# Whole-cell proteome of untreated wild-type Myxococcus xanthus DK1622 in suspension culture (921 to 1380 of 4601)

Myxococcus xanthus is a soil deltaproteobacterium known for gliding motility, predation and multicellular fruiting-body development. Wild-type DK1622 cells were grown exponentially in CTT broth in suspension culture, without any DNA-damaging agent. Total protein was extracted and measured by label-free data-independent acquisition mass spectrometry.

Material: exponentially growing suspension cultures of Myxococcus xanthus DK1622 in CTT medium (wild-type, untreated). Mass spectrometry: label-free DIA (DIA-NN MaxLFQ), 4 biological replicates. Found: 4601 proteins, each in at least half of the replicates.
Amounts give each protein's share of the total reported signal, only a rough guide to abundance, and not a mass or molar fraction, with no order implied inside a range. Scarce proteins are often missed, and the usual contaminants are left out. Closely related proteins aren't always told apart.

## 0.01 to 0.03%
* aglZ – Adventurous-gliding motility protein Z
* agmH – Lysophospholipase AgmH
* ansA – L-asparaginase, type I
* apaG – Protein ApaG
* argC – N-acetyl-gamma-glutamyl-phosphate reductase
* argG – Argininosuccinate synthase
* asgB – RNA polymerase sigma factor
* atpB – ATP synthase subunit a
* bshC – Putative cysteine ligase BshC
* ccmA – Heme-transporting ATPase
* ccmE – Cytochrome c-type biogenesis protein CcmE
* cdd – Cytidine deaminase
* cmk – Cytidylate kinase
* coaBC – Phosphopantothenoylcysteine decarboxylase/phosphopantothenate--cysteine ligase
* cspA – Cold-shock protein CspA
* cysS – Cysteine--tRNA ligase
* der – GTPase Der
* difA – Methyl-accepting chemotaxis protein DifA
* dnaJ – Chaperone protein DnaJ
* dsbE – Thiol:disulfide interchange protein DsbE
* dut – Deoxyuridine 5'-triphosphate nucleotidohydrolase
* engB – Probable GTP-binding protein EngB
* era – GTPase Era
* fhs – Formate--tetrahydrofolate ligase
* fmt – Methionyl-tRNA formyltransferase
* frzB – Frizzy aggegation protein B
* frzE – Gliding motility regulatory protein
* frzS – Response regulator FrzS
* ftsH – ATP-dependent zinc metalloprotease FtsH
* ftsZ – Cell division protein FtsZ
* gcvT – Glycine cleavage system T protein
* glgP – Alpha-1,4 glucan phosphorylase
* glp – Glycerol 3-phosphate permease
* gor – Glutathione-disulfide reductase
* gpmI – 2,3-bisphosphoglycerate-independent phosphoglycerate mutase
* grpE – Protein GrpE
* gspE – General secretory pathway protein E
* gspG – General secretion pathway protein G
* hemD – Uroporphyrinogen-III synthase
* hslV – ATP-dependent protease subunit HslV
* htpX – Protease HtpX homolog
* hutI – Imidazolonepropionase
* ihfB – Integration host factor, beta subunit
* ileS – Isoleucine--tRNA ligase
* ilvA – Threonine dehydratase
* iscU – FeS cluster assembly scaffold IscU
* kup – Probable potassium transport system protein Kup
* kynU – Kynureninase
* lipB – Octanoyltransferase
* lolA – Outer-membrane lipoprotein carrier protein
* lpxA – Acyl-[acyl-carrier-protein]--UDP-N-acetylglucosamine O-acyltransferase
* maiA – Maleylacetoacetate isomerase
* map – Methionine aminopeptidase
* mdoG – Glucans biosynthesis protein G
* menD – 2-succinyl-5-enolpyruvyl-6-hydroxy-3-cyclohexene-1-carboxylate synthase
* miaB – tRNA-2-methylthio-N(6)-dimethylallyladenosine synthase
* mpl – UDP-N-acetylmuramate:L-alanyl-gamma-D-glutamyl-meso-diaminopimelate ligase
* mtaP – S-methyl-5'-thioadenosine phosphorylase
* murA – UDP-N-acetylglucosamine 1-carboxyvinyltransferase
* murC – UDP-N-acetylmuramate--L-alanine ligase
* mutS2 – Endonuclease MutS2
* mvaD – Diphosphomevalonate decarboxylase
* MXAN_0022 – Putative lipoprotein
* MXAN_0027 – Uncharacterized protein
* MXAN_0048 – Uncharacterized protein
* MXAN_0073 – Thioesterase family domain protein
* MXAN_0093 – MIP18 family-like domain-containing protein
* MXAN_0113 – TssC1 N-terminal domain-containing protein
* MXAN_0144 – Uncharacterized protein
* MXAN_0174 – Methyl-accepting chemotaxis protein
* MXAN_0195 – Sensory box histidine kinase/response regulator
* MXAN_0228 – DNA-binding protein
* MXAN_0282 – Peptidase M54
* MXAN_0283 – Putative lipoprotein
* MXAN_0316 – GNAT family N-acetyltransferase
* MXAN_0335 – 5'-3' exonuclease family protein
* MXAN_0344 – Metallophosphoesterase
* MXAN_0357 – Uncharacterized protein
* MXAN_0362 – Putative pilus biogenesis operon protein
* MXAN_0444 – Pyridine nucleotide-disulphide oxidoreductase domain protein
* MXAN_0460 – Response regulator
* MXAN_0461 – Histidine kinase
* MXAN_0468 – Chaperone SurA
* MXAN_0469 – Peptidylprolyl isomerase
* MXAN_0520 – DNA helicase
* MXAN_0530 – Putative lipoprotein
* MXAN_0548 – Glutathione S-transferase domain protein
* MXAN_0582 – DUF2135 domain-containing protein
* MXAN_0599 – DUF262 domain-containing protein
* MXAN_0612 – Histidine kinase
* MXAN_0657 – DUF4139 domain-containing protein
* MXAN_0703 – DUF2914 domain-containing protein
* MXAN_0712 – Histidine kinase
* MXAN_0733 – Sensory box histidine kinase/response regulator
* MXAN_0752 – WD domain G-beta repeat protein
* MXAN_0754 – Glycosyl transferase family 51 domain-containing protein
* MXAN_0759 – Type II/IV secretion system ATPase, TadA family
* MXAN_0764 – Peptidase, M24 (Methionyl aminopeptidase 1) family
* MXAN_0790 – Uncharacterized protein
* MXAN_0817 – Oxidoreductase, short chain dehydrogenase/reductase family
* MXAN_0818 – MotA/TolQ/ExbB proton channel family protein
* MXAN_0822 – Putative lipoprotein
* MXAN_0824 – AB hydrolase-1 domain-containing protein
* MXAN_0825 – SnoaL-like domain-containing protein
* MXAN_0865 – Oxidoreductase, short chain dehydrogenase/reductase family
* MXAN_0877 – HAD-superfamily hydrolase, subfamily IA, variant 3
* MXAN_0885 – ATP-grasp domain-containing protein
* MXAN_0891 – Putative esterase
* MXAN_0918 – 2-amino-3-carboxylmuconate-6-semialdehyde decarboxylase
* MXAN_0937 – Sigma-54 dependent DNA-binding response regulator
* MXAN_0981 – Iron-sulfur cluster-binding protein, Rieske family
* MXAN_1023 – Putative pristinamycin I synthase 3
* MXAN_1073 – 33 kDa chaperonin
* MXAN_1075 – Phosphoribosyl transferase domain protein
* MXAN_1090 – General secretory system II protein E, N-terminal domain protein
* MXAN_1120 – Uncharacterized protein
* MXAN_1123 – Putative S-adenosyl-L-methionine: L-methionine S-methyltransferase
* MXAN_1131 – RDD domain-containing protein
* MXAN_1151 – Receptor family ligand-binding protein
* MXAN_1162 – Putative lipoprotein
* MXAN_1168 – Co-chaperone DjlA N-terminal domain-containing protein
* MXAN_1170 – Uncharacterized protein
* MXAN_1193 – Conserved domain protein
* MXAN_1241 – Tetratricopeptide repeat protein
* MXAN_1299 – Uncharacterized protein
* MXAN_1338 – Putative lipoprotein
* MXAN_1342 – Putative lipoprotein
* MXAN_1359 – Uncharacterized protein
* MXAN_1360 – Uncharacterized protein
* MXAN_1402 – Transcriptional regulator, LysR family
* MXAN_1414 – Methyl-accepting chemotaxis protein
* MXAN_1424 – PorV/PorQ family protein
* MXAN_1432 – L-allo-threonine aldolase
* MXAN_1458 – THUMP domain/methyltransferase domain protein
* MXAN_1475 – Uncharacterized protein
* MXAN_1478 – Nucleotide-binding protein MXAN_1478
* MXAN_1510 – RNA polymerase sigma-70 region 2 domain-containing protein
* MXAN_1525 – FHA domain/GGDEF domain protein
* MXAN_1568 – LamB/YcsF family/allophanate hydrolase family protein
* MXAN_1572 – Putative serine O-acetyltransferase
* MXAN_1627 – Knr4/Smi1-like domain-containing protein
* MXAN_1651 – Uncharacterized protein
* MXAN_1689 – Lipoprotein
* MXAN_1743 – Cytochrome P450 family protein
* MXAN_1853 – Heme-binding protein
* MXAN_1890 – PspA
* MXAN_1894 – DNA-binding protein
* MXAN_1911 – Beta-lactamase
* MXAN_1913 – Thioredoxin family protein
* MXAN_1916 – Uncharacterized protein
* MXAN_1921 – Tetratricopeptide repeat protein
* MXAN_1933 – DNA polymerase III, gamma and tau subunits, truncated
* MXAN_1962 – Uncharacterized protein
* MXAN_1965 – Putative lipoprotein
* MXAN_1990 – Caib/baif family protein
* MXAN_1996 – Uncharacterized protein
* MXAN_2032 – S-adenosylmethionine-dependent methyltransferase domain-containing protein
* MXAN_2037 – DUF676 domain-containing protein
* MXAN_2040 – MaoC domain protein
* MXAN_2054 – Deoxynucleoside kinase family protein
* MXAN_2090 – OmpA domain protein
* MXAN_2092 – Peptidase, M16 (Pitrilysin) family
* MXAN_2230 – Transcriptional regulator, LuxR family
* MXAN_2232 – Pirin family protein
* MXAN_2260 – Potassium efflux system family protein
* MXAN_2271 – Elongation factor G-binding protein C-terminal treble-clef zinc-finger domain-containing protein
* MXAN_2278 – Aspartate kinase/homoserine dehydrogenase
* MXAN_2315 – RIO1 family protein
* MXAN_2367 – Acetyltransferase, GNAT family
* MXAN_2407 – ABC transporter, ATP-binding protein
* MXAN_2433 – Uncharacterized protein
* MXAN_2461 – Tetratricopeptide repeat protein
* MXAN_2475 – Putative transcriptional regulator
* MXAN_2481 – PEGA domain-containing protein
* MXAN_2482 – PEGA domain-containing protein
* MXAN_2485 – DNA topoisomerase (ATP-hydrolyzing)
* MXAN_2501 – Sigma-54 dependent transcriptional regulator, Fis family
* MXAN_2502 – Uncharacterized protein
* MXAN_2518 – PmbA/tldD protein
* MXAN_2520 – FHA domain/tetratricopeptide repeat protein
* MXAN_2521 – Cyclic nucleotide-binding domain protein
* MXAN_2557 – Peptidase, M50A (S2P protease) subfamily
* MXAN_2559 – Peptidase family M22, nonpeptidase-like protein
* MXAN_2607 – Proton/peptide symporter family protein
* MXAN_2614 – PAP2 family protein
* MXAN_2665 – Haloacid dehalogenase-like hydrolase
* MXAN_2674 – Uncharacterized protein
* MXAN_2677 – Peptidase M10 metallopeptidase domain-containing protein
* MXAN_2702 – Cyclic nucleotide-binding domain protein
* MXAN_2752 – GYF domain-containing protein
* MXAN_2812 – Uncharacterized protein
* MXAN_2814 – Putative N-acetylmuramoyl-L-alanine amidase
* MXAN_2831 – Putative lipoprotein
* MXAN_2859 – SNF2/helicase domain protein
* MXAN_2926 – Ferredoxin, 2Fe-2S
* MXAN_2939 – Carboxylate--amine ligase
* MXAN_2955 – Putative GTP cyclohydrolase I
* MXAN_2974 – Alpha-2-macroglobulin
* MXAN_2993 – Conserved domain protein
* MXAN_2995 – Peptidase, S1C (Protease Do) subfamily
* MXAN_3003 – MotA/TolQ/ExbB proton channel family protein
* MXAN_3020 – Thioester reductase (TE) domain-containing protein
* MXAN_3022 – Uncharacterized protein
* MXAN_3025 – Uncharacterized protein
* MXAN_3057 – Hydrolase, haloacid dehalogenase-like family
* MXAN_3061 – Alpha-L-glutamate ligases, RimK family
* MXAN_3063 – RNA methyltransferase, TrmH family, group 3
* MXAN_3080 – Phasin family protein
* MXAN_3082 – Uncharacterized protein
* MXAN_3085 – Conserved domain protein
* MXAN_3102 – Putative lipoprotein
* MXAN_3103 – Putative lipoprotein
* MXAN_3107 – Type II/IV secretion system protein
* MXAN_3159 – Peptidase M1 membrane alanine aminopeptidase domain-containing protein
* MXAN_3188 – PhoH family protein
* MXAN_3203 – FHA domain protein
* MXAN_3218 – Tetratricopeptide repeat protein
* MXAN_3235 – Cytochrome c-type biogenesis protein, CcmH/CycL/Ccl2/NrfF family
* MXAN_3278 – Hydrolase, alpha/beta fold family
* MXAN_3290 – Sensor histidine kinase/response regulator
* MXAN_3368 – Uncharacterized protein
* MXAN_3438 – Tetratricopeptide repeat protein
* MXAN_3440 – Peptidase, M13 (Neprilysin) family
* MXAN_3474 – DnaK family protein
* MXAN_3496 – Vegetative protein
* MXAN_3503 – Cupin domain protein
* MXAN_3520 – 3-phosphoshikimate 1-carboxyvinyltransferase
* MXAN_3554 – M23 peptidase domain protein
* MXAN_3555 – Sigma-54 dependent DNA-binding response regulator
* MXAN_3571 – Inner membrane protein YqiK
* MXAN_3586 – Uncharacterized protein
* MXAN_3618 – Non-ribosomal peptide synthetase
* MXAN_3620 – Polyketide synthase type I
* MXAN_3632 – Luciferase-like monooxygenase family protein
* MXAN_3640 – Siderophore biosynthesis aminotransferase
* MXAN_3680 – Gamma-glutamylcyclotransferase
* MXAN_3691 – DUF4382 domain-containing protein
* MXAN_3702 – Transcriptional regulator, Fur family
* MXAN_3712 – Peptidase, M16 (Pitrilysin) family
* MXAN_3744 – Transporter
* MXAN_3751 – Aminotransferase, classes I and II
* MXAN_3761 – Uncharacterized protein
* MXAN_3763 – Peptidyl-prolyl cis-trans isomerase
* MXAN_3768 – PQQ enzyme repeat domain protein
* MXAN_3771 – DUF3014 domain-containing protein
* MXAN_3783 – Transferase hexapeptide repeat family protein
* MXAN_3796 – Conserved domain protein
* MXAN_3802 – Uncharacterized protein
* MXAN_3838 – PBS lyase HEAT-like repeat protein
* MXAN_3846 – Sua5/YciO/YrdC/YwlC family protein
* MXAN_3904 – Efflux transporter, RND family, MFP subunit
* MXAN_3976 – ATPase
* MXAN_4003 – Oxidoreductase, aldo/keto reductase family
* MXAN_4028 – Putative acyltransferase
* MXAN_4070 – Uncharacterized protein
* MXAN_4075 – Putative membrane protein
* MXAN_4078 – Non-ribosomal peptide synthetase
* MXAN_4094 – Uncharacterized protein
* MXAN_4134 – Putative membrane protein
* MXAN_4153 – Putative lipoprotein
* MXAN_4155 – HTH HARE-type domain-containing protein
* MXAN_4178 – ClpA/B family protein
* MXAN_4187 – DUF1343 domain-containing protein
* MXAN_4269 – DUF4440 domain-containing protein
* MXAN_4289 – Uncharacterized protein
* MXAN_4290 – Putative thioesterase
* MXAN_4299 – Non-ribosomal peptide synthase/polyketide synthase
* MXAN_4329 – Lipoprotein
* MXAN_4362 – TIGR04563 family protein
* MXAN_4371 – Serine/threonine kinase family protein
* MXAN_4385 – Beta-alanyl-CoA:ammonia lyase
* MXAN_4528 – Polyketide synthase
* MXAN_4543 – YceI-like family protein
* MXAN_4553 – Uncharacterized protein
* MXAN_4560 – Phosphate/phosphite/phosphonate ABC transporter substrate-binding protein
* MXAN_4561 – Tetratricopeptide repeat protein
* MXAN_4612 – Putative dTDP-4-dehydrorhamnose reductase
* MXAN_4620 – Methyltransferase type 12 domain-containing protein
* MXAN_4640 – Sensor histidine kinase/response regulator
* MXAN_4641 – Uncharacterized protein
* MXAN_4648 – FHA domain protein
* MXAN_4659 – Putative Flp pilus-assembly TadG-like N-terminal domain-containing protein
* MXAN_4706 – YicC family protein
* MXAN_4707 – Heptosyltransferase
* MXAN_4709 – D-beta-D-heptose 1-phosphate adenosyltransferase
* MXAN_4719 – Glycosyl transferase, group 2 family protein
* MXAN_4746 – TonB-dependent receptor
* MXAN_4748 – 3-hydroxyisobutyrate dehydrogenase family protein
* MXAN_4760 – Cytosol aminopeptidase N-terminal domain protein
* MXAN_4802 – Type VI secretion system-associated protein
* MXAN_4835 – Uncharacterized protein
* MXAN_4910 – Transcription factor zinc-finger domain-containing protein
* MXAN_4912 – Uncharacterized protein
* MXAN_5030 – Efflux transporter, HAE1 family, outer membrane efflux protein
* MXAN_5032 – Efflux transporter, HAE1 family, inner membrane component
* MXAN_5035 – Peptidase, M16 (Pitrilysin) family
* MXAN_5036 – Conserved domain protein
* MXAN_5056 – IF-2 protein
* MXAN_5071 – Phosphoribosyltransferase domain-containing protein
* MXAN_5094 – Luciferase-like monooxygenase family protein
* MXAN_5116 – Serine/threonine protein kinase
* MXAN_5129 – Hydrolase
* MXAN_5196 – PatA-like N-terminal domain-containing protein
* MXAN_5251 – Phospholipase/carboxylesterase family protein
* MXAN_5321 – DUF2760 domain-containing protein
* MXAN_5326 – Putative phytase
* MXAN_5331 – Putative lipoprotein
* MXAN_5351 – SNF2/helicase domain protein
* MXAN_5367 – Glycosyl transferase, group 2 family protein
* MXAN_5386 – Metallo-beta-lactamase domain-containing protein
* MXAN_5404 – Uncharacterized protein
* MXAN_5407 – Choloylglycine hydrolase family protein
* MXAN_5408 – SbsA Ig-like domain-containing protein
* MXAN_5469 – Male sterility protein-like protein
* MXAN_5508 – Putative lipoprotein
* MXAN_5520 – DoxX family protein
* MXAN_5527 – Glyoxalase family protein
* MXAN_5530 – DUF4476 domain-containing protein
* MXAN_5562 – Cytochrome c peroxidase
* MXAN_5567 – Uncharacterized protein
* MXAN_5571 – Uncharacterized protein
* MXAN_5579 – Putative lysyl-tRNA synthetase-related protein GenX
* MXAN_5591 – FHA domain/tetratricopeptide repeat protein
* MXAN_5639 – DUF3052 domain-containing protein
* MXAN_5696 – Serine/threonine protein kinase
* MXAN_5698 – Putative ABC transporter, permease protein
* MXAN_5700 – Putative lipoprotein
* MXAN_5701 – Conserved domain protein
* MXAN_5705 – Amidohydrolase domain protein
* MXAN_5716 – Outer membrane protein beta-barrel domain-containing protein
* MXAN_5726 – TonB-dependent receptor
* MXAN_5739 – Putative lipoprotein
* MXAN_5808 – Carboxyl-terminal protease family protein
* MXAN_5816 – Uncharacterized protein
* MXAN_5841 – Enoyl-CoA hydratase/isomerase family protein
* MXAN_5846 – Peptidase M14 carboxypeptidase A domain-containing protein
* MXAN_5858 – Probable cation:acetate symporter ActP
* MXAN_5868 – Beta-ketoacyl synthase family protein
* MXAN_5876 – Uncharacterized protein
* MXAN_5902 – Putative homoserine-O-acetyltransferase
* MXAN_5921 – Acyl-CoA dehydrogenase
* MXAN_5941 – Putative ATP:cob(I)alamin adenosyltransferase
* MXAN_5949 – Metallo-beta-lactamase family protein
* MXAN_5977 – CENP-V/GFA domain-containing protein
* MXAN_5981 – Putative ribonuclease D
* MXAN_5983 – O-methyltransferase family protein
* MXAN_5989 – Uncharacterized protein
* MXAN_6012 – Response regulator
* MXAN_6013 – DnaJ domain protein
* MXAN_6017 – Acyltransferase domain protein
* MXAN_6027 – Methyl-accepting chemotaxis protein
* MXAN_6029 – Chemotaxis sensor histidine kinase/response regulator
* MXAN_6042 – Putative ABC transporter, periplasmic substrate-binding protein
* MXAN_6043 – Serine/threonine protein kinase
* MXAN_6044 – TonB-dependent receptor
* MXAN_6052 – TPR domain protein
* MXAN_6056 – Putative esterase
* MXAN_6057 – Glyoxalase family protein
* MXAN_6072 – Putative anthranilate synthase, component I
* MXAN_6121 – Uncharacterized protein
* MXAN_6153 – Peptidyl-prolyl cis-trans isomerase, FKBP-type, trigger family
* MXAN_6183 – Serine/threonine protein kinase
* MXAN_6246 – OmpA domain protein
* MXAN_6266 – Putative 2',3'-cyclic-nucleotide 2'-phosphodiesterase
* MXAN_6276 – Activator of Hsp90 ATPase homologue 1/2-like C-terminal domain-containing protein
* MXAN_6306 – Fatty acid desaturase family protein
* MXAN_6310 – AhpC/TSA family protein
* MXAN_6340 – Cupin domain protein
* MXAN_6357 – Oxidoreductase, FAD-binding
* MXAN_6366 – Outer membrane protein beta-barrel domain-containing protein
* MXAN_6432 – Putative acyl-CoA dehydrogenase
* MXAN_6450 – Beta-lactamase
* MXAN_6454 – Putative arginine N-succinyltransferase
* MXAN_6484 – Transport energizing protein, ExbD/TolR family
* MXAN_6520 – Putative membrane protein
* MXAN_6537 – Putative lipoprotein
* MXAN_6570 – Serine/threonine protein kinase
* MXAN_6603 – FliB family protein
* MXAN_6605 – DnaK family protein
* MXAN_6621 – Beta-N-acetylhexosaminidase
* MXAN_6652 – Putative lipoprotein
* MXAN_6673 – Uncharacterized protein
* MXAN_6688 – Histidine kinase
* MXAN_6734 – Response regulator/sensory box histidine kinase
* MXAN_6757 – Uncharacterized protein
* MXAN_6763 – DUF3467 domain-containing protein
* MXAN_6777 – Putative succinyl-diaminopimelate desuccinylase
* MXAN_6798 – Type I restriction enzyme R protein N-terminal domain-containing protein
* MXAN_6813 – 2OG-Fe dioxygenase family protein
* MXAN_6852 – ATP-dependent protease La (LON) domain protein
* MXAN_6869 – Oxidoreductase, short chain dehydrogenase/reductase family
* MXAN_6878 – Putative dihydroneopterin aldolase
* MXAN_6883 – Dienelactone hydrolase family protein
* MXAN_6891 – Tetratricopeptide repeat protein
* MXAN_6930 – PH domain-containing protein
* MXAN_6964 – Histidine kinase
* MXAN_6986 – Aldehyde dehydrogenase
* MXAN_7013 – Esterase
* MXAN_7038 – Uncharacterized protein
* MXAN_7058 – Ornithine cyclodeaminase/mu-crystallin family protein
* MXAN_7062 – Probable transcriptional regulatory protein MXAN_7062
* MXAN_7109 – Dienelactone hydrolase family protein
* MXAN_7113 – Putative lipoprotein
* MXAN_7156 – Putative ribose-phosphate pyrophosphokinase
* MXAN_7188 – VWFA domain-containing protein
* MXAN_7233 – Uncharacterized protein
* MXAN_7297 – STAS/SEC14 domain-containing protein
* MXAN_7382 – Lipid/polyisoprenoid-binding YceI-like domain-containing protein
* MXAN_7388 – SCO1/SenC family protein
* MXAN_7441 – Glycosyl transferase, group 1
* MXAN_7497 – Peptidase, M16B family member
* MXAN_7502 – Activator of Hsp90 ATPase homologue 1/2-like C-terminal domain-containing protein
* MXAN_7507 – Uncharacterized protein
* nadB – L-aspartate oxidase
* nadC – Nicotinate-nucleotide pyrophosphorylase
* orn – Oligoribonuclease
* panE – 2-dehydropantoate 2-reductase
* pcnB – Poly(A) polymerase I
* pgl – 6-phosphogluconolactonase
* pheS – Phenylalanine--tRNA ligase alpha subunit
* pilC – Type IV pilus assembly protein PilC
* pilH – Efflux ABC transporter, ATP-binding protein PilH
* pilT – Twitching mobility protein
* polA – DNA polymerase I
* pomZ – Cell division protein PomZ
* prfB – Peptide chain release factor 2
* psuG – Pseudouridine-5'-phosphate glycosidase
* purB – Adenylosuccinate lyase
* purD – Phosphoribosylamine--glycine ligase
* purM – Phosphoribosylformylglycinamidine cyclo-ligase
* rbfA – Ribosome-binding factor A
* resA – Thiol-disulfide oxidoreductase resA
* ribD – Riboflavin biosynthesis protein RibD
* ribF – Riboflavin biosynthesis protein
* rimO – Ribosomal protein uS12 methylthiotransferase RimO
* rlmE – Ribosomal RNA large subunit methyltransferase E
* rmd – GDP-4-dehydro-6-deoxy-D-mannose reductase
* rnz – Ribonuclease Z
* rocD – Acetylornithine aminotransferase
* rplU – Large ribosomal subunit protein bL21
* rpsD2 – Small ribosomal subunit protein uS4B
* rsmG – Ribosomal RNA small subunit methyltransferase G
* rumA – 23S rRNA (Uracil-5-)-methyltransferase RumA
* ruvB – Holliday junction branch migration complex subunit RuvB
* sdaA – L-serine ammonia-lyase
* serA – D-3-phosphoglycerate dehydrogenase
* sufD – FeS assembly protein SufD
* surE – 5'-nucleotidase SurE
* tatA – Sec-independent protein translocase protein TatA
* tesB – Acyl-CoA thioesterase II
* thrB – Homoserine kinase
* thyA – Thymidylate synthase
* tldD – TldD protein
* tpx – Thiol peroxidase
* trmB – tRNA (guanine-N(7)-)-methyltransferase
* trmFO – Methylenetetrahydrofolate--tRNA-(uracil-5-)-methyltransferase TrmFO
* trpA – Tryptophan synthase alpha chain
* truD – tRNA pseudouridine synthase D
* ung – Uracil-DNA glycosylase
* xseB – Exodeoxyribonuclease 7 small subunit